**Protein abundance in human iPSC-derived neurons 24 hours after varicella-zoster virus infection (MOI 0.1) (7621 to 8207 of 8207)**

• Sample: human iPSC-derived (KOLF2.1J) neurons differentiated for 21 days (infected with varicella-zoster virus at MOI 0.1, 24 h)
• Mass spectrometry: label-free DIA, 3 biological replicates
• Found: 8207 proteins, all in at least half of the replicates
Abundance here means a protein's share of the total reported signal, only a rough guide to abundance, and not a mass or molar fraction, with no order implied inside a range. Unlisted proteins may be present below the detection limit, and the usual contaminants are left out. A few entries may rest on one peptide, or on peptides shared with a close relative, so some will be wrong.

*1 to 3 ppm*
• ABCC10, ATP-binding cassette sub-family C member 10
• ABRAXAS1, BRCA1-A complex subunit Abraxas 1
• ACAD11, Acyl-CoA dehydrogenase family member 11
• ACP6, Lysophosphatidic acid phosphatase type 6
• ADA, Adenosine deaminase
• ADAT2, tRNA-specific adenosine deaminase 2
• ALG14, UDP-N-acetylglucosamine transferase subunit ALG14
• AMER3, APC membrane recruitment protein 3
• ANKRD11, Ankyrin repeat domain-containing protein 11
• ANKRD40, Ankyrin repeat domain-containing protein 40
• ARK2N, Protein ARK2N
• ARV1, Protein ARV1
• ASDURF, ASNSD1 upstream open reading frame protein
• ASXL3, Putative Polycomb group protein ASXL3
• ATG4C, Cysteine protease ATG4C
• ATXN7L2, Ataxin-7-like protein 2
• B3GALT1, Beta-1,3-galactosyltransferase 1
• B3GALT2, Beta-1,3-galactosyltransferase 2
• BANP, Protein BANP
• BAZ1A, Bromodomain adjacent to zinc finger domain protein 1A
• BEND4, BEN domain-containing protein 4
• BIN3, Bridging integrator 3
• BLOC1S2, Biogenesis of lysosome-related organelles complex 1 subunit 2
• C17orf100, Uncharacterized protein C17orf100
• C1orf174, UPF0688 protein C1orf174
• CA14, Carbonic anhydrase 14
• CACUL1, CDK2-associated and cullin domain-containing protein 1
• CASC3, Protein CASC3
• CCDC82, Coiled-coil domain-containing protein 82
• CCDC90B, Coiled-coil domain-containing protein 90B, mitochondrial
• CDK2AP1, Cyclin-dependent kinase 2-associated protein 1
• CDKL5, Cyclin-dependent kinase-like 5
• CDO1, Cysteine dioxygenase type 1
• CEP250, Centrosome-associated protein CEP250
• CEP76, Centrosomal protein of 76 kDa
• CHST12, Carbohydrate sulfotransferase 12
• CIDEC, Lipid transferase CIDEC
• CLN6, Ceroid-lipofuscinosis neuronal protein 6
• CMTM4, CKLF-like MARVEL transmembrane domain-containing protein 4
• CNPY4, Protein canopy homolog 4
• COA5, Cytochrome c oxidase assembly factor 5
• CRB2, Protein crumbs homolog 2
• CRLF2, Cytokine receptor-like factor 2
• CT45A7/CT45A5/CT45A3/…, Cancer/testis antigen family 45 member A7
• CUEDC2, CUE domain-containing protein 2
• CWC25, Pre-mRNA-splicing factor CWC25 homolog
• DBP, Major DNA-binding protein from Human herpesvirus 1
• DENND5A, DENN domain-containing protein 5A
• DGKB, Diacylglycerol kinase beta
• DHDDS, Dehydrodolichyl diphosphate synthase complex subunit DHDDS
• DIPK1A, Divergent protein kinase domain 1A
• DLG2, Disks large homolog 2
• DLGAP1, Disks large-associated protein 1
• DLL4, Delta-like protein 4
• DMAC2, Distal membrane-arm assembly complex protein 2
• DNAJA4, DnaJ homolog subfamily A member 4
• DNMT3B, DNA (cytosine-5)-methyltransferase 3B
• DRGX, Dorsal root ganglia homeobox protein
• DUSP10, Dual specificity protein phosphatase 10
• DUSP8, Dual specificity protein phosphatase 8
• EFEMP1, EGF-containing fibulin-like extracellular matrix protein 1
• EOGT, EGF domain-specific O-linked N-acetylglucosamine transferase
• ETV4, ETS translocation variant 4
• ETV6, Transcription factor ETV6
• FAM193B, Protein FAM193B
• FAM219B, Protein FAM219B
• FBH1, F-box DNA helicase 1
• FBXO11, F-box only protein 11
• FEM1A, Protein fem-1 homolog A
• FOXO3, Forkhead box protein O3
• FPGS, Folylpolyglutamate synthase, mitochondrial
• FRS2/FRS3, Fibroblast growth factor receptor substrate 2
• FSTL1, Follistatin-related protein 1
• GID4, Glucose-induced degradation protein 4 homolog
• GLCE, D-glucuronyl C5-epimerase
• GOLIM4, Golgi integral membrane protein 4
• GORAB, RAB6-interacting golgin
• GPATCH4, G patch domain-containing protein 4
• GPR158, Metabotropic glycine receptor
• GSTT1, Glutathione S-transferase theta-1
• HAPSTR1, HUWE1-associated protein modifying stress responses 1
• HBEGF, Proheparin-binding EGF-like growth factor
• HERPUD1, Homocysteine-responsive endoplasmic reticulum-resident ubiquitin-like domain member 1 protein
• HIVEP2, Transcription factor HIVEP2
• HOXA1, Homeobox protein Hox-A1
• ICAM1, Intercellular adhesion molecule 1
• ICAM5, Intercellular adhesion molecule 5
• IFT22, Intraflagellar transport protein 22 homolog
• IFT46, Intraflagellar transport protein 46 homolog
• INHBE, Inhibin beta E chain
• INTS12, Integrator complex subunit 12
• IP6K2, Inositol hexakisphosphate kinase 2
• IRS2, Insulin receptor substrate 2
• KBTBD8, Kelch repeat and BTB domain-containing protein 8
• KCNJ11, ATP-sensitive inward rectifier potassium channel 11
• KCNK10, Potassium channel subfamily K member 10
• LACC1, Purine nucleoside phosphorylase LACC1
• LENG9, Leukocyte receptor cluster member 9
• LOXL2, Lysyl oxidase homolog 2
• LPIN2, Phosphatidate phosphatase LPIN2
• LRIF1, Ligand-dependent nuclear receptor-interacting factor 1
• LRP12, Low-density lipoprotein receptor-related protein 12
• LRP6, Low-density lipoprotein receptor-related protein 6
• LRRN3, Leucine-rich repeat neuronal protein 3
• MAN1C1, Mannosyl-oligosaccharide 1,2-alpha-mannosidase IC
• MAP4K2, Mitogen-activated protein kinase kinase kinase kinase 2
• MARCHF9, E3 ubiquitin-protein ligase MARCHF9
• MARF1, Meiosis regulator and mRNA stability factor 1
• MBD4, Methyl-CpG-binding domain protein 4
• MBP, Myelin basic protein
• MCFD2, Multiple coagulation factor deficiency protein 2
• MDGA2, MAM domain-containing glycosylphosphatidylinositol anchor protein 2
• MFAP2, Microfibrillar-associated protein 2
• MSANTD4, Myb/SANT-like DNA-binding domain-containing protein 4
• MTERF1, Transcription termination factor 1, mitochondrial
• MYO10, Unconventional myosin-X
• MYT1L, Myelin transcription factor 1-like protein
• NAA38, N-alpha-acetyltransferase 38, NatC auxiliary subunit
• NAP1L2, Nucleosome assembly protein 1-like 2
• NAT1, Arylamine N-acetyltransferase 1
• NCOA3, Nuclear receptor coactivator 3
• NCOR2, Nuclear receptor corepressor 2
• NDFIP2, NEDD4 family-interacting protein 2
• NFKBIB, NF-kappa-B inhibitor beta
• NOL3, Nucleolar protein 3
• NUDT6, Nucleoside diphosphate-linked moiety X motif 6
• NXPH4, Neurexophilin-4
• OGFOD2, 2-oxoglutarate and iron-dependent oxygenase domain-containing protein 2
• P3H2, Prolyl 3-hydroxylase 2
• PAPOLG, Poly(A) polymerase gamma
• PARP4, Protein mono-ADP-ribosyltransferase PARP4
• PCDHA9, Protocadherin alpha-9
• PCDHB7, Protocadherin beta-7
• PDLIM5, PDZ and LIM domain protein 5
• PDZD7, PDZ domain-containing protein 7
• PDZK1, Na(+)/H(+) exchange regulatory cofactor NHE-RF3
• PEX26, Peroxisome assembly protein 26
• PHC1, Polyhomeotic-like protein 1
• PIGH, Phosphatidylinositol N-acetylglucosaminyltransferase subunit H
• PINX1, PIN2/TERF1-interacting telomerase inhibitor 1
• PLA2G4C, Cytosolic phospholipase A2 gamma
• PLD5, Inactive phospholipase D5
• PNMA1, Paraneoplastic antigen Ma1
• PNMA6A, Paraneoplastic antigen-like protein 6A
• POGLUT3, Protein O-glucosyltransferase 3
• POLA2, DNA polymerase alpha subunit B
• POM121, Nuclear envelope pore membrane protein POM 121
• POP5, Ribonuclease P/MRP protein subunit POP5
• PPFIA4, Liprin-alpha-4
• PROSER1, Proline and serine-rich protein 1
• PRR14L, Protein PRR14L
• PRTG, Protogenin
• PTCD2, Pentatricopeptide repeat-containing protein 2, mitochondrial
• PTK2B, Protein-tyrosine kinase 2-beta
• PUS3, tRNA pseudouridine(38/39) synthase
• PWWP2B, PWWP domain-containing protein 2B
• PYGO2, Pygopus homolog 2
• RAB34, Ras-related protein Rab-34
• RBM23, Probable RNA-binding protein 23
• REEP4, Receptor expression-enhancing protein 4
• RELT, Tumor necrosis factor receptor superfamily member 19L
• REXO4, RNA exonuclease 4
• RNASEH1, Ribonuclease H1
• RNASEH2B, Ribonuclease H2 subunit B
• RPAIN, RPA-interacting protein
• RRAGD, Ras-related GTP-binding protein D
• RRN3, RNA polymerase I-specific transcription initiation factor RRN3
• RTL1, Retrotransposon-like protein 1
• RTTN, Rotatin
• RXRG, Retinoic acid receptor RXR-gamma
• SALL1, Sal-like protein 1
• SCAF11, Protein SCAF11
• SDE2, Splicing regulator SDE2
• SDHAF2, Succinate dehydrogenase assembly factor 2, mitochondrial
• SECISBP2, Selenocysteine insertion sequence-binding protein 2
• SENP1, Sentrin-specific protease 1
• SERPINA10, Protein Z-dependent protease inhibitor
• SESN1, Sestrin-1
• SETX, Probable helicase senataxin
• SHROOM1, Protein Shroom1
• SKIDA1, SKI/DACH domain-containing protein 1
• SLC16A10, Monocarboxylate transporter 10
• SLC26A11, Sodium-independent sulfate anion transporter
• SLC26A2, Sulfate transporter
• SLC35E3, Solute carrier family 35 member E3
• SLC38A9, Neutral amino acid transporter 9
• SLC9A9, Sodium/hydrogen exchanger 9
• SLITRK5, SLIT and NTRK-like protein 5
• SMC1B, Structural maintenance of chromosomes protein 1B
• SMYD4, Protein-lysine N-methyltransferase SMYD4
• SNX10, Sorting nexin-10
• SRD5A1, 3-oxo-5-alpha-steroid 4-dehydrogenase 1
• STC2, Stanniocalcin-2
• SUZ12, Polycomb protein SUZ12
• TAF1B, TATA box-binding protein-associated factor RNA polymerase I subunit B
• TAF1L/TAF1, Transcription initiation factor TFIID subunit 1-like
• TAOK3, Serine/threonine-protein kinase TAO3
• TBCCD1, TBCC domain-containing protein 1
• TERF1, Telomeric repeat-binding factor 1
• TLCD3A, TLC domain-containing protein 3A
• TMEM14B/TMEM14DP, Transmembrane protein 14B
• TOP3A, DNA topoisomerase 3-alpha
• TOR1AIP2, Torsin-1A-interacting protein 2, isoform IFRG15
• TP53INP2, Tumor protein p53-inducible nuclear protein 2
• TPST2, Protein-tyrosine sulfotransferase 2
• TRAF5, TNF receptor-associated factor 5
• TRIM68, E3 ubiquitin-protein ligase TRIM68
• TRIP10, Cdc42-interacting protein 4
• TRMT10A, tRNA methyltransferase 10 homolog A
• TSPAN15, Tetraspanin-15
• TSPAN6, Tetraspanin-6
• TYSND1, Peroxisomal leader peptide-processing protease
• UNC79, Protein unc-79 homolog
• WNT5A, Protein Wnt-5a
• WRAP73, WD repeat-containing protein WRAP73
• XPA, DNA repair protein complementing XP-A cells
• YBX3, Y-box-binding protein 3
• YDJC, Carbohydrate deacetylase
• ZBTB14, Zinc finger and BTB domain-containing protein 14
• ZBTB47/ZNF652, Zinc finger and BTB domain-containing protein 47
• ZDHHC20, Palmitoyltransferase ZDHHC20
• ZFAND3, AN1-type zinc finger protein 3
• ZKSCAN8, Zinc finger protein with KRAB and SCAN domains 8
• ZMYM1, Zinc finger MYM-type protein 1
• ZNF189, Zinc finger protein 189
• ZNF254, Zinc finger protein 254
• ZNF256/ZNF211/ZNF773/…, Zinc finger protein 256
• ZNF460, Zinc finger protein 460
• ZNF593, Zinc finger protein 593
• ZNF664, Zinc finger protein 664
• ZNF668, Zinc finger protein 668
• ZNF672, Zinc finger protein 672
• ZNF770, Zinc finger protein 770
• ZNF776, Zinc finger protein 776
• ZNF805/ZNF264, Zinc finger protein 805
• ZNF808, Zinc finger protein 808
• ZNHIT6, Box C/D snoRNA protein 1
• ZNRD2, Protein ZNRD2
• ZSWIM9, Uncharacterized protein ZSWIM9
• ZZZ3, ZZ-type zinc finger-containing protein 3

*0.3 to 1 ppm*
• ABCA1, Phospholipid-transporting ATPase ABCA1
• ACD, Adrenocortical dysplasia protein homolog
• ADGRA3, Adhesion G protein-coupled receptor A3
• ADPRH, ADP-ribosylhydrolase ARH1
• AGGF1, Angiogenic factor with G patch and FHA domains 1
• AMER1, APC membrane recruitment protein 1
• AMPD3, AMP deaminase 3
• ANAPC11, Anaphase-promoting complex subunit 11
• ANKRD24, Ankyrin repeat domain-containing protein 24
• ANKRD54, Ankyrin repeat domain-containing protein 54
• ANO4, Anoctamin-4
• ANTKMT, Adenine nucleotide translocase lysine N-methyltransferase
• ANXA4, Annexin A4
• ARHGEF25, Rho guanine nucleotide exchange factor 25
• ARHGEF9, Rho guanine nucleotide exchange factor 9
• ARID4A, AT-rich interactive domain-containing protein 4A
• ASAP3, Arf-GAP with SH3 domain, ANK repeat and PH domain-containing protein 3
• ATG4A, Cysteine protease ATG4A
• ATG4D, Cysteine protease ATG4D
• ATN1, Atrophin-1
• ATP13A3, Polyamine-transporting ATPase 13A3
• ATXN1L, Ataxin-1-like
• ATXN7L3, Ataxin-7-like protein 3
• B3GAT1, Galactosylgalactosylxylosylprotein 3-beta-glucuronosyltransferase 1
• B4GALT2, Beta-1,4-galactosyltransferase 2
• B4GALT3, Beta-1,4-galactosyltransferase 3
• BCOR, BCL-6 corepressor
• BICRA, BRD4-interacting chromatin-remodeling complex-associated protein
• BLOC1S3, Biogenesis of lysosome-related organelles complex 1 subunit 3
• BOLA1, BolA-like protein 1
• C11orf96, Uncharacterized protein C11orf96
• C1GALT1, Glycoprotein-N-acetylgalactosamine 3-beta-galactosyltransferase 1
• C1orf159, Uncharacterized protein C1orf159
• C1QL4, Complement C1q-like protein 4
• CABLES1, CDK5 and ABL1 enzyme substrate 1
• CACNA1D/CACNA1F/CACNA1S/…, Voltage-dependent L-type calcium channel subunit alpha-1D
• CALY, Neuron-specific vesicular protein calcyon
• CBLN4, Cerebellin-4
• CCDC149, Coiled-coil domain-containing protein 149
• CCDC85C, Coiled-coil domain-containing protein 85C
• CCDC91, Coiled-coil domain-containing protein 91
• CCNDBP1, Cyclin-D1-binding protein 1
• CDAN1, Codanin-1
• CDK5R1, Cyclin-dependent kinase 5 activator 1
• CDK5RAP2, CDK5 regulatory subunit-associated protein 2
• CENPF, Centromere protein F
• CEP290, Centrosomal protein of 290 kDa
• CEP68, Centrosomal protein of 68 kDa
• CEP85L, Centrosomal protein of 85 kDa-like
• CERS5, Ceramide synthase 5
• CGREF1, Cell growth regulator with EF hand domain protein 1
• CHST2, Carbohydrate sulfotransferase 2
• CIP2A, Protein CIP2A
• CISD3, CDGSH iron-sulfur domain-containing protein 3, mitochondrial
• CLK4, Dual specificity protein kinase CLK4
• CP, Ceruloplasmin
• CRHR2, Corticotropin-releasing factor receptor 2
• CSMD1, CUB and sushi domain-containing protein 1
• CSRNP2, Cysteine/serine-rich nuclear protein 2
• CSRNP3, Cysteine/serine-rich nuclear protein 3
• CTC1, CST complex subunit CTC1
• CYP4V2, Cytochrome P450 4V2
• DCBLD1, Discoidin, CUB and LCCL domain-containing protein 1
• DIAPH2, Protein diaphanous homolog 2
• DIXDC1, Dixin
• DNAJC18, DnaJ homolog subfamily C member 18
• DNAJC25, DnaJ homolog subfamily C member 25
• DNASE1L1, Deoxyribonuclease-1-like 1
• DOCK9, Dedicator of cytokinesis protein 9
• DTX2, Probable E3 ubiquitin-protein ligase DTX2
• DYRK2, Dual specificity tyrosine-phosphorylation-regulated kinase 2
• E2F3, Transcription factor E2F3
• EAPP, E2F-associated phosphoprotein
• EBF4, Transcription factor COE4
• EEF2KMT, Protein-lysine N-methyltransferase EEF2KMT
• EIF4EBP2, Eukaryotic translation initiation factor 4E-binding protein 2
• EMB, Embigin
• ENPP1, Ectonucleotide pyrophosphatase/phosphodiesterase family member 1
• ERF, ETS domain-containing transcription factor ERF
• ERI1, 3'-5' exoribonuclease 1
• ERICH1, Glutamate-rich protein 1
• FAHD2B, Oxaloacetate tautomerase FAHD2B, mitochondrial
• FANCI, Fanconi anemia group I protein
• FBXL14, F-box/LRR-repeat protein 14
• FBXL3, F-box/LRR-repeat protein 3
• FBXO27, F-box only protein 27
• FEM1C, Protein fem-1 homolog C
• FGD5, FYVE, RhoGEF and PH domain-containing protein 5
• FOXJ3, Forkhead box protein J3
• FRAS1, Extracellular matrix organizing protein FRAS1
• FRMPD1, FERM and PDZ domain-containing protein 1
• FZR1, Fizzy-related protein homolog
• GBP2/GBP1, Guanylate-binding protein 2
• GNG5, Guanine nucleotide-binding protein G(I)/G(S)/G(O) subunit gamma-5
• GPBP1, Vasculin
• GPC3, Glypican-3
• GPR162, Probable G-protein coupled receptor 162
• GPRASP1, G-protein coupled receptor-associated sorting protein 1
• GRIK4, Glutamate receptor ionotropic, kainate 4
• GRIN2D, Glutamate receptor ionotropic, NMDA 2D
• GRIP2, Glutamate receptor-interacting protein 2
• HAUS6, HAUS augmin-like complex subunit 6
• HEATR5A, HEAT repeat-containing protein 5A
• HEXIM2, Protein HEXIM2
• HOOK2, Protein Hook homolog 2
• HSPBAP1, HSPB1-associated protein 1
• IDNK, Probable gluconokinase
• IL1RAPL1, Interleukin-1 receptor accessory protein-like 1
• INAFM2, Putative transmembrane protein INAFM2
• INO80C, INO80 complex subunit C
• INSYN2A, Inhibitory synaptic factor 2A
• IRS1, Insulin receptor substrate 1
• JPH1, Junctophilin-1
• JRKL, Jerky protein homolog-like
• KANSL2, KAT8 regulatory NSL complex subunit 2
• KANSL3, KAT8 regulatory NSL complex subunit 3
• KAT14, Cysteine-rich protein 2-binding protein
• KCNT1, Potassium channel subfamily T member 1
• KIF22, Kinesin-like protein KIF22
• KMT5B, Histone-lysine N-methyltransferase KMT5B
• LAMA2, Laminin subunit alpha-2
• LEPROT, Leptin receptor gene-related protein
• LGI4, Leucine-rich repeat LGI family member 4
• LHFPL4, LHFPL tetraspan subfamily member 4 protein
• LMCD1, LIM and cysteine-rich domains protein 1
• LNX2, Ligand of Numb protein X 2
• LRRC42, Leucine-rich repeat-containing protein 42
• LRRC75A, Leucine-rich repeat-containing protein 75A
• MAGEL2, MAGE-like protein 2
• MANBAL, Protein MANBAL
• MAP3K1, Mitogen-activated protein kinase kinase kinase 1
• MAP9, Microtubule-associated protein 9
• MAX, Protein max
• MCL1, Induced myeloid leukemia cell differentiation protein Mcl-1
• MED13L, Mediator of RNA polymerase II transcription subunit 13-like
• MED31, Mediator of RNA polymerase II transcription subunit 31
• MED8, Mediator of RNA polymerase II transcription subunit 8
• MGA, MAX gene-associated protein
• MID2, Probable E3 ubiquitin-protein ligase MID2
• MIDN, Midnolin
• MIGA1, Mitoguardin 1
• MRC2, C-type mannose receptor 2
• MTG2, Mitochondrial ribosome-associated GTPase 2
• MTRR, Methionine synthase reductase
• MXRA7, Matrix-remodeling-associated protein 7
• NAALAD2, N-acetylated-alpha-linked acidic dipeptidase 2
• NAP1L3, Nucleosome assembly protein 1-like 3
• NAT8L, N-acetylaspartate synthetase
• NBR1, Next to BRCA1 gene 1 protein
• NCAPD3, Condensin-2 complex subunit D3
• NEURL1, E3 ubiquitin-protein ligase NEURL1
• NFKBIA, NF-kappa-B inhibitor alpha
• NKAPD1, Uncharacterized protein NKAPD1
• NLK, Serine/threonine-protein kinase NLK
• NOL4, Nucleolar protein 4
• NPM2, Nucleoplasmin-2
• NT5M, 5'(3')-deoxyribonucleotidase, mitochondrial
• NUFIP1, FMR1-interacting protein NUFIP1
• OPLAH, 5-oxoprolinase
• OTX1/OTX2, Homeobox protein OTX1
• PABPC1L2A, Polyadenylate-binding protein 1-like 2
• PCDH19, Protocadherin-19
• PDE4A, 3',5'-cyclic-AMP phosphodiesterase 4A
• PHC3, Polyhomeotic-like protein 3
• PHLPP1, PH domain leucine-rich repeat-containing protein phosphatase 1
• PHYHD1, Phytanoyl-CoA dioxygenase domain-containing protein 1
• PLD2, Phospholipase D2
• PLEKHM3, Pleckstrin homology domain-containing family M member 3
• PLOD2, Procollagen-lysine,2-oxoglutarate 5-dioxygenase 2
• PLS1, Plastin-1
• POLA1, DNA polymerase alpha catalytic subunit
• POLR2M, DNA-directed RNA polymerase II subunit GRINL1A
• POLR3H, DNA-directed RNA polymerase III subunit RPC8
• POU3F1, POU domain, class 3, transcription factor 1
• PPDPF, Pancreatic progenitor cell differentiation and proliferation factor
• PPIC, Peptidyl-prolyl cis-trans isomerase C
• PPM1K, Protein phosphatase Mn(2+)-dependent 1K
• PRDM14, PR domain zinc finger protein 14
• PROM1, Prominin-1
• QSER1, Glutamine and serine-rich protein 1
• RAB11FIP1, Rab11 family-interacting protein 1
• RAB26, Ras-related protein Rab-26
• RAPGEFL1, Rap guanine nucleotide exchange factor-like 1
• RASGRF2, Ras-specific guanine nucleotide-releasing factor 2
• RBL2, Retinoblastoma-like protein 2
• REXO1, RNA exonuclease 1 homolog
• RFXAP, Regulatory factor X-associated protein
• RHBDD1, Rhomboid-related protein 4
• RHOBTB3, Rho-related BTB domain-containing protein 3
• RIPK2, Receptor-interacting serine/threonine-protein kinase 2
• RLIM, E3 ubiquitin-protein ligase RLIM
• RNF10, E3 ubiquitin-protein ligase RNF10
• RNF112, RING finger protein 112
• RNF141, RING finger protein 141
• RNF168, E3 ubiquitin-protein ligase RNF168
• RNPC3, RNA-binding region-containing protein 3
• RPS6KA4, Ribosomal protein S6 kinase alpha-4
• RSAD1, Radical S-adenosyl methionine domain-containing protein 1, mitochondrial
• S100A6, Protein S100-A6
• S1PR2, Sphingosine 1-phosphate receptor 2
• SALL3/SALL1, Sal-like protein 3
• SAMD10, Sterile alpha motif domain-containing protein 10
• SAYSD1, SAYSvFN domain-containing protein 1
• SCAMP2, Secretory carrier-associated membrane protein 2
• SDHAF1, Succinate dehydrogenase assembly factor 1, mitochondrial
• SEL1L3, Protein sel-1 homolog 3
• SELENOK, Selenoprotein K
• SENP5, Sentrin-specific protease 5
• SETD1B, Histone-lysine N-methyltransferase SETD1B
• SETD5, Histone-lysine N-methyltransferase SETD5
• SHARPIN, Sharpin
• SHD, SH2 domain-containing adapter protein D
• SINHCAF, SIN3-HDAC complex-associated factor
• SLC10A4, Sodium/bile acid cotransporter 4
• SLC22A4, Solute carrier family 22 member 4
• SLC25A35, Solute carrier family 25 member 35
• SLC25A38, Mitochondrial glycine transporter
• SLC41A2, Solute carrier family 41 member 2
• SLC4A4, Electrogenic sodium bicarbonate cotransporter 1
• SLC6A11, Sodium- and chloride-dependent GABA transporter 3
• SLC7A11, Cystine/glutamate transporter
• SLX4IP, Protein SLX4IP
• SMIM10/SMIM10L2B/SMIM10L2A, Small integral membrane protein 10
• SMIM13, Small integral membrane protein 13
• SMIM7, Small integral membrane protein 7
• SMIM8, Small integral membrane protein 8
• SP2, Transcription factor Sp2
• SP4, Transcription factor Sp4
• SPAG1, Sperm-associated antigen 1
• SPART, Spartin
• SPDL1, Protein Spindly
• SPICE1, Spindle and centriole-associated protein 1
• SPNS2, Sphingosine-1-phosphate transporter SPNS2
• SPPL3, Signal peptide peptidase-like 3
• SPSB4, SPRY domain-containing SOCS box protein 4
• SRA1, Steroid receptor RNA activator 1
• SRFBP1, Serum response factor-binding protein 1
• ST3GAL6, Type 2 lactosamine alpha-2,3-sialyltransferase
• ST8SIA4, CMP-N-acetylneuraminate-poly-alpha-2,8-sialyltransferase
• STK16, Serine/threonine-protein kinase 16
• STN1, CST complex subunit STN1
• STRIP2, Striatin-interacting protein 2
• SUPT7L, STAGA complex 65 subunit gamma
• SYT9, Synaptotagmin-9
• SZT2, KICSTOR complex protein SZT2
• TAC1, Protachykinin-1
• TAF10, Transcription initiation factor TFIID subunit 10
• TANGO2, Transport and Golgi organization protein 2 homolog
• TBC1D12, TBC1 domain family member 12
• TEPSIN, AP-4 complex accessory subunit Tepsin
• TLCD1, TLC domain-containing protein 1
• TLE4, Transducin-like enhancer protein 4
• TM7SF3, Transmembrane 7 superfamily member 3
• TMEM175, Endosomal/lysosomal proton channel TMEM175
• TMEM237, Transmembrane protein 237
• TMEM59, Transmembrane protein 59
• TMEM98, Transmembrane protein 98
• TMTC2, Protein O-mannosyl-transferase TMTC2
• TNRC6A, Trinucleotide repeat-containing gene 6A protein
• TRDMT1, tRNA (cytosine(38)-C(5))-methyltransferase
• TRIM41, E3 ubiquitin-protein ligase TRIM41
• TRIM5, Tripartite motif-containing protein 5
• TSEN54, tRNA-splicing endonuclease subunit Sen54
• TTC12, Tetratricopeptide repeat protein 12
• TUBGCP5, Gamma-tubulin complex component 5
• TXNIP, Thioredoxin-interacting protein
• TYRO3, Tyrosine-protein kinase receptor TYRO3
• UBB/UBC, Polyubiquitin-B
• UBN1, Ubinuclein-1
• UBXN8, UBX domain-containing protein 8
• UIMC1, BRCA1-A complex subunit RAP80
• UNC5A, Netrin receptor UNC5A
• USF2/USF1, Upstream stimulatory factor 2
• UTP23, rRNA-processing protein UTP23 homolog
• UTS2B, Urotensin-2B
• UVSSA, UV-stimulated scaffold protein A
• VAMP3, Vesicle-associated membrane protein 3
• WDR83, WD repeat domain-containing protein 83
• WTIP, Wilms tumor protein 1-interacting protein
• ZBED4, Zinc finger BED domain-containing protein 4
• ZBTB11, Zinc finger and BTB domain-containing protein 11
• ZBTB21, Zinc finger and BTB domain-containing protein 21
• ZBTB40, Zinc finger and BTB domain-containing protein 40
• ZBTB7C, Zinc finger and BTB domain-containing protein 7C
• ZDHHC15, Palmitoyltransferase ZDHHC15
• ZDHHC8, Palmitoyltransferase ZDHHC8
• ZEB2, Zinc finger E-box-binding homeobox 2
• ZFHX3, Zinc finger homeobox protein 3
• ZFP64, Zinc finger protein 64
• ZFP82, Zinc finger protein 82 homolog
• ZFP90/ZNF436, Zinc finger protein 90 homolog
• ZMAT3, Zinc finger matrin-type protein 3
• ZNF106, Zinc finger protein 106
• ZNF134, Zinc finger protein 134
• ZNF146, Zinc finger protein OZF
• ZNF197, Zinc finger protein 197
• ZNF235/ZNF697, Zinc finger protein 235
• ZNF282/ZNF398/ZNF783/…, Zinc finger protein 282
• ZNF286A/ZNF286B, Zinc finger protein 286A
• ZNF3, Zinc finger protein 3
• ZNF331, Zinc finger protein 331
• ZNF385A, Zinc finger protein 385A
• ZNF417/ZNF776/ZNF418/…, Zinc finger protein 417
• ZNF432, Zinc finger protein 432
• ZNF483, Zinc finger protein 483
• ZNF516, Zinc finger protein 516
• ZNF521, Zinc finger protein 521
• ZNF540, Zinc finger protein 540
• ZNF570/ZNF571/ZNF620/…, Zinc finger protein 570
• ZNF589, Zinc finger protein 589
• ZNF616, Zinc finger protein 616
• ZNF655, Zinc finger protein 655
• ZNF658B/ZNF329/ZNF658/…, Zinc finger protein 658B
• ZNF660, Zinc finger protein 660
• ZNF71, Endothelial zinc finger protein induced by tumor necrosis factor alpha
• ZNF711, Zinc finger protein 711
• ZNF772/ZNF211/ZNF418/…, Zinc finger protein 772
• ZNF773/ZNF419, Zinc finger protein 773
• ZNF778/ZNF121/ZNF354B, Zinc finger protein 778
• ZNHIT3, Zinc finger HIT domain-containing protein 3
• ZSCAN21, Zinc finger and SCAN domain-containing protein 21

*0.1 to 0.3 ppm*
• ATP5MC2/ATP5MC1/ATP5MC3, ATP synthase F(0) complex subunit C2, mitochondrial
• BCL9, B-cell CLL/lymphoma 9 protein
• FAM163A, Protein FAM163A
• FUT9, 4-galactosyl-N-acetylglucosaminide 3-alpha-L-fucosyltransferase 9
• GRIK5, Glutamate receptor ionotropic, kainate 5
• GTF3A, Transcription factor IIIA
• GZF1, GDNF-inducible zinc finger protein 1
• INVS, Inversin
• ITGA4, Integrin alpha-4
• MT1G/MT2A/MT1X/…, Metallothionein-1G
• PKP2, Plakophilin-2
• PLA2G2D, Group IID secretory phospholipase A2
• SHQ1, Protein SHQ1 homolog
• SLC7A8, Large neutral amino acids transporter small subunit 2
• SLX4, Structure-specific endonuclease subunit SLX4
• SNAPC3, snRNA-activating protein complex subunit 3
• TENT2, Poly(A) RNA polymerase GLD2
• WSCD1, Sialate:O-sulfotransferase 1
• ZBTB45, Zinc finger and BTB domain-containing protein 45
• ZCCHC14, Zinc finger CCHC domain-containing protein 14
• ZFP1/ZNF248/ZNF140, Zinc finger protein 1 homolog
• ZNF275, Zinc finger protein 275
• ZNF436, Zinc finger protein 436
• ZNF606/ZNF25, Zinc finger protein 606
• ZNF641, Zinc finger protein 641

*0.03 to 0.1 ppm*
• NKD2, Protein naked cuticle homolog 2